Title: ATP5J2 – Protein ATP5J2-PTCD1 in Homo sapiens [G3V325]

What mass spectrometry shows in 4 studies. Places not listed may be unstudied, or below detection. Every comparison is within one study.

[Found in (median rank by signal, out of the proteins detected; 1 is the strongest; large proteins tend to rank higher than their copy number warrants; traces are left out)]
- ReN-derived astrocytes  no. 490 of 2300 (1 study)
- brain microvascular endothelial cells  no. 1100 of 4400 (2 studies, 900 to 1400)

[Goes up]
- E326K GCase overexpression vs empty vector — human Flp-In T-REx HEK293 cells inducibly expressing V5-FLAG-tagged GCase or empty vector — 1.3-fold (n=2)
- L444P GCase overexpression vs empty vector — human Flp-In T-REx HEK293 cells inducibly expressing V5-FLAG-tagged GCase or empty vector — 1.3-fold (n=2)